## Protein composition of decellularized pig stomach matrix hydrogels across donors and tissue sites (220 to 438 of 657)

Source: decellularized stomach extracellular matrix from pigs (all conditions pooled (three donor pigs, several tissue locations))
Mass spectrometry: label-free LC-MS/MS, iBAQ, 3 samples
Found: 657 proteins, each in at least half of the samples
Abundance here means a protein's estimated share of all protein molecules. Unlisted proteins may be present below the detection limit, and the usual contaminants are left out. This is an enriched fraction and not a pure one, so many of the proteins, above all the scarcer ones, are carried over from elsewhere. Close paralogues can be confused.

| Symbol | Description | Abundance (%) |
| --- | --- | --- |
| PYCR3 | Pyrroline-5-carboxylate reductase | 0.03 |
| ECH1 | Uncharacterized protein | 0.03 |
| TOLLIP | CUE domain-containing protein | 0.03 |
| TKT | Transket_pyr domain-containing protein | 0.029 |
| CAV1/CAV3 | Caveolin-1 | 0.029 |
| LOC100624650 | 60S ribosomal protein L9 | 0.029 |
| YWHAH | 14_3_3 domain-containing protein | 0.028 |
| HNRNPH3 | Uncharacterized protein | 0.028 |
| SNRPD2 | Small nuclear ribonucleoprotein Sm D2 | 0.028 |
| MYO1C | Uncharacterized protein | 0.028 |
| CTNNA1 | Uncharacterized protein | 0.028 |
| OLFML3 | Olfactomedin-like domain-containing protein | 0.028 |
| VWA1 | von Willebrand factor A domain-containing protein 1 isoform 1 | 0.028 |
| MYH9 | Uncharacterized protein | 0.027 |
| APOA4 | Apolipoprotein A-IV | 0.027 |
| GPX1 | Glutathione peroxidase 1 | 0.027 |
| AHNAK | Uncharacterized protein | 0.027 |
| RPS15A | 40S ribosomal protein S15a | 0.027 |
| SYNPO2 | PDZ domain-containing protein | 0.027 |
| PDCD6IP | BRO1 domain-containing protein | 0.027 |
| PDLIM4 | PDZ and LIM domain protein 4 | 0.027 |
| HNRNPA1 | Helix-destabilizing protein | 0.027 |
| COL1A2 | Fibrillar collagen NC1 domain-containing protein | 0.026 |
| RPL30 | 60S ribosomal protein L30 | 0.026 |
| YWHAZ | 14_3_3 domain-containing protein | 0.026 |
| RPL13 | 60S ribosomal protein L13 | 0.026 |
| SELENBP1 | Uncharacterized protein | 0.026 |
| DCLK1 | Serine/threonine-protein kinase DCLK1 isoform X2 | 0.026 |
| HDGF | PWWP domain-containing protein | 0.025 |
| MYH10 | Myosin motor domain-containing protein | 0.025 |
| PKM | Multifunctional fusion protein | 0.025 |
| CFL1 | Cofilin-1 | 0.025 |
| ITIH2 | Inter-alpha-trypsin inhibitor heavy chain H2 | 0.025 |
| RBMX | RRM domain-containing protein | 0.024 |
| TNC | Tenascin | 0.024 |
| RTRAF | RNA transcription, translation and transport factor protein | 0.024 |
| RPL24 | TRASH domain-containing protein | 0.024 |
| NAP1L1 | Uncharacterized protein | 0.023 |
| RPL21 | Large ribosomal subunit protein eL21 | 0.023 |
| GIMAP4 | GTPase IMAP family member 4 | 0.023 |
| RPL23A | Ribosomal_L23eN domain-containing protein | 0.023 |
| VASP | WH1 domain-containing protein | 0.023 |
| DBNL | Uncharacterized protein | 0.023 |
| HBA | Hemoglobin subunit alpha | 0.023 |
| CAVIN3 | Uncharacterized protein | 0.023 |
| NCL | Nucleolin | 0.023 |
| HNRNPL | Uncharacterized protein | 0.022 |
| RPS7 | 40S ribosomal protein S7 | 0.022 |
| TUFM | Elongation factor Tu | 0.022 |
| EPS8L2 | SH3 domain-containing protein | 0.022 |
| SRSF3 | RRM domain-containing protein | 0.022 |
| SAR1A | Small COPII coat GTPase SAR1A | 0.022 |
| RPS8 | 40S ribosomal protein S8 | 0.021 |
| SUCLA2 | Succinate--CoA ligase [ADP-forming] subunit beta, mitochondrial | 0.021 |
| HMGCL | Pyruvate carboxyltransferase domain-containing protein | 0.021 |
| HSP90AA1 | Heat shock protein HSP 90-alpha | 0.021 |
| SLC25A5 | ADP/ATP translocase 2 | 0.02 |
| AK3 | Nucleoside-diphosphate kinase | 0.02 |
| P02554 | Tubulin beta chain | 0.02 |
| FUBP1 | Uncharacterized protein | 0.02 |
| RPL18A | 60S ribosomal protein L18a | 0.02 |
| STX12 | t-SNARE coiled-coil homology domain-containing protein | 0.02 |
| PDCD5 | Uncharacterized protein | 0.02 |
| PURA | Purine rich element binding protein A | 0.02 |
| VCP | Transitional endoplasmic reticulum ATPase | 0.019 |
| TNXB | Uncharacterized protein | 0.019 |
| STAT1 | Signal transducer and activator of transcription 1 | 0.019 |
| LOX | Protein-lysine 6-oxidase | 0.019 |
| SFXN3 | Sidoreflexin | 0.019 |
| VPS35 | Vacuolar protein sorting-associated protein 35 | 0.019 |
| NPNT | Uncharacterized protein | 0.019 |
| DDX6 | RNA helicase | 0.019 |
| EHD1 | Uncharacterized protein | 0.019 |
| PDLIM1 | PDZ domain-containing protein | 0.019 |
| HNRNPAB | Heterogeneous nuclear ribonucleoprotein A/B isoform b | 0.019 |
| MATR3 | Uncharacterized protein | 0.018 |
| SLC25A4 | Uncharacterized protein | 0.018 |
| U2AF2 | U2 snRNP auxiliary factor large subunit | 0.018 |
| SEC23B | Protein transport protein SEC23 | 0.018 |
| NONO | Non-POU domain containing octamer binding | 0.018 |
| RPLP0 | Large ribosomal subunit protein uL10 | 0.018 |
| ACLY | ATP-citrate synthase | 0.018 |
| UBE2M | UBC core domain-containing protein | 0.017 |
| SH3GLB2 | Uncharacterized protein | 0.017 |
| GOT2 | Aspartate aminotransferase, mitochondrial | 0.017 |
| FBN2 | Uncharacterized protein | 0.017 |
| EPX | Eosinophil peroxidase | 0.017 |
| ATP5PO | ATP synthase peripheral stalk subunit OSCP, mitochondrial | 0.017 |
| PTX3 | Pentraxin-3 | 0.017 |
| KHSRP | Uncharacterized protein | 0.017 |
| HADHB | Uncharacterized protein | 0.017 |
| RPS6 | 40S ribosomal protein S6 | 0.017 |
| RAB2A | Ras-related protein Rab-2A isoform a | 0.017 |
| RPL15 | Large ribosomal subunit protein eL15 | 0.017 |
| SPAG8 | HIT domain-containing protein | 0.017 |
| SEC23IP | DDHD domain-containing protein | 0.016 |
| ATP5F1B | ATP synthase subunit beta | 0.016 |
| HNRNPH1 | Uncharacterized protein | 0.016 |
| CLIC6 | Chloride intracellular channel protein | 0.016 |
| PLAC9 | Uncharacterized protein | 0.016 |
| RBPMS | RRM domain-containing protein | 0.016 |
| DDX39B | Spliceosome RNA helicase DDX39B | 0.016 |
| DCXR | L-xylulose reductase isoform 1 | 0.015 |
| SND1 | Staphylococcal nuclease domain-containing protein | 0.015 |
| DNM2 | Dynamin GTPase | 0.015 |
| SGTA | Uncharacterized protein | 0.015 |
| DAZAP1 | Uncharacterized protein | 0.015 |
| HNRNPDL | Heterogeneous nuclear ribonucleoprotein D-like isoform a | 0.015 |
| FERMT2 | PH domain-containing protein | 0.015 |
| RPS9 | Small ribosomal subunit protein uS4 | 0.015 |
| GSTZ1 | Maleylacetoacetate isomerase | 0.015 |
| RAB10 | Uncharacterized protein | 0.015 |
| LOC100622780 | Thymopoietin | 0.015 |
| CLU | Clusterin | 0.014 |
| ATP5MG | ATP synthase subunit | 0.014 |
| TUBA4A | Tubulin alpha chain | 0.014 |
| RPL17-C18orf32 | 60S ribosomal protein L17 | 0.014 |
| AHCYL2 | AdoHcyase_NAD domain-containing protein | 0.014 |
| CHIA | Chitinase | 0.014 |
| CAP1 | Adenylyl cyclase-associated protein | 0.014 |
| G6PD | Glucose-6-phosphate 1-dehydrogenase | 0.014 |
| NUMA1 | Uncharacterized protein | 0.014 |
| ELOB | Ubiquitin-like domain-containing protein | 0.014 |
| ACTN4 | Uncharacterized protein | 0.014 |
| GKN3 | Gastrokine-3 | 0.013 |
| ENAH | WH1 domain-containing protein | 0.013 |
| LMOD1 | Leiomodin-1 | 0.013 |
| PAFAH1B3 | Platelet-activating factor acetylhydrolase IB subunit gamma | 0.013 |
| PXN | Paxillin | 0.013 |
| OLFML1 | Olfactomedin-like domain-containing protein | 0.013 |
| PDLIM5 | Uncharacterized protein | 0.013 |
| PLEC | Uncharacterized protein | 0.013 |
| MAPRE2 | Microtubule-associated protein RP/EB family member 2 | 0.012 |
| LSM8 | U6 snRNA-associated Sm-like protein LSm8 | 0.012 |
| VTN | Vitronectin | 0.012 |
| IQGAP2 | Uncharacterized protein | 0.012 |
| EIF4A1 | RNA helicase | 0.012 |
| IQGAP1 | Uncharacterized protein | 0.012 |
| BTF3 | Transcription factor BTF3 | 0.012 |
| LRRC59 | Uncharacterized protein | 0.012 |
| LIMS1 | LIM and senescent cell antigen-like-containing domain protein | 0.012 |
| ITIH5 | Uncharacterized protein | 0.012 |
| HADHA | Trifunctional enzyme subunit alpha, mitochondrial | 0.012 |
| ANXA6 | Annexin | 0.012 |
| LAMB1 | Uncharacterized protein | 0.012 |
| RPS4X | 40S ribosomal protein S4 | 0.012 |
| THY1 | Thy-1 antigen | 0.012 |
| EIF4E | Uncharacterized protein | 0.012 |
| PURB | Transcriptional activator protein Pur-beta | 0.012 |
| LOXL1 | Lysyl oxidase homolog | 0.012 |
| A0A5G2RIM4 | Tubulin beta chain | 0.012 |
| LGALS1 | Galectin-1 | 0.011 |
| UBA5 | UFM1-activating enzyme | 0.011 |
| HSPA4 | Heat shock 70 kDa protein 4 | 0.011 |
| RPS2 | 40S ribosomal protein S2 | 0.011 |
| SYNCRIP | Uncharacterized protein | 0.011 |
| CLTC | Clathrin heavy chain | 0.011 |
| EEF1D | Uncharacterized protein | 0.011 |
| KHDRBS1 | Uncharacterized protein | 0.011 |
| SEC13 | GATOR complex protein SEC13 | 0.011 |
| PSPC1 | Uncharacterized protein | 0.011 |
| LTBP1 | Uncharacterized protein | 0.011 |
| C3 | Complement C3 | 0.011 |
| SEPTIN9 | Septin-type G domain-containing protein | 0.011 |
| RPL13A | Large ribosomal subunit protein uL13 | 0.011 |
| PFKL | 6-phosphofructokinase | 0.011 |
| PRDX5 | Peroxiredoxin-5 | 0.011 |
| RBM14 | RNA-binding protein 14 isoform 1 | 0.01 |
| SEPTIN6 | Septin-type G domain-containing protein | 0.01 |
| RRBP1 | Rib_recp_KP_reg domain-containing protein | 0.01 |
| EEF1G | Elongation factor 1-gamma | 0.01 |
| AEBP1 | F5/8 type C domain-containing protein | 0.01 |
| BDH2 | Uncharacterized protein | 0.01 |
| PFN1 | Profilin | 0.01 |
| SEPTIN8 | Septin-type G domain-containing protein | 0.0099 |
| HAPLN1 | Hyaluronan and proteoglycan link protein 1 | 0.0099 |
| RPS18 | Small ribosomal subunit protein uS13 | 0.0099 |
| EHD4 | EH domain-containing protein 4 | 0.0099 |
| PFDN6 | Uncharacterized protein | 0.0098 |
| LONP1 | Lon protease homolog, mitochondrial | 0.0098 |
| PFKM | ATP-dependent 6-phosphofructokinase, muscle type | 0.0098 |
| TIAL1 | Uncharacterized protein | 0.0097 |
| Jup | Junction plakoglobin | 0.0097 |
| MSN | Moesin | 0.0096 |
| PCOLCE | Procollagen C-endopeptidase enhancer 1 | 0.0096 |
| ANXA10 | Uncharacterized protein | 0.0095 |
| RPS13 | Small ribosomal subunit protein uS15 | 0.0095 |
| SNX12 | PX domain-containing protein | 0.0095 |
| CASP6 | Uncharacterized protein | 0.0095 |
| RAB5A | Ras-related protein Rab-5A | 0.0094 |
| ARCN1 | Coatomer subunit delta | 0.0093 |
| ITIH4 | Inter-alpha-trypsin inhibitor heavy chain H4 | 0.0093 |
| CAMK2G | Calcium/calmodulin-dependent protein kinase | 0.0093 |
| AP2B1 | AP complex subunit beta | 0.0092 |
| SQOR | Pyr_redox_2 domain-containing protein | 0.0092 |
| KRT18 | IF rod domain-containing protein | 0.0091 |
| YBX1 | CSD_1 domain-containing protein | 0.0091 |
| ARPC1B | Actin-related protein 2/3 complex subunit | 0.0091 |
| LTBP2 | Uncharacterized protein | 0.009 |
| EIF2S3 | Protein-synthesizing GTPase | 0.009 |
| RPS11 | 40S ribosomal protein S11 | 0.0089 |
| CAPZB | F-actin-capping protein subunit beta | 0.0088 |
| ACTR3 | Uncharacterized protein | 0.0088 |
| GALE | UDP-glucose 4-epimerase | 0.0088 |
| COL4A6 | Collagen IV NC1 domain-containing protein | 0.0087 |
| THBS4 | Uncharacterized protein | 0.0087 |
| KANK2 | ANK_REP_REGION domain-containing protein | 0.0085 |
| TNMD | Tenomodulin | 0.0085 |
| PRPH | IF rod domain-containing protein | 0.0085 |
| CKB | Creatine kinase B-type | 0.0084 |
| USO1 | Uso1_p115_head domain-containing protein | 0.0084 |
| SLC25A11 | Mitochondrial 2-oxoglutarate/malate carrier protein | 0.0083 |
| HNRNPUL1 | B30.2/SPRY domain-containing protein | 0.0083 |
| SRI | Uncharacterized protein | 0.0083 |
| CASP3 | Caspase-3 | 0.0083 |
| DNAJC8 | J domain-containing protein | 0.0082 |
| FASN | Uncharacterized protein | 0.0082 |
| NUDC | Nuclear distribution protein C homolog | 0.0081 |
| EIF4B | Eukaryotic translation initiation factor 4B | 0.0081 |